== A0A287RLW1 (Uncharacterized protein), Hordeum vulgare ==

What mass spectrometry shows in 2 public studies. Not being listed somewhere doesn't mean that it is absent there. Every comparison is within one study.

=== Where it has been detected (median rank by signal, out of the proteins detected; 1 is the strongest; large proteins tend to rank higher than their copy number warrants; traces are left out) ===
• shoot: rank 710 of 1800 (1 study)
• root: rank 810 of 1900 (1 study)
• root tip: rank 1400 of 3900 (1 study)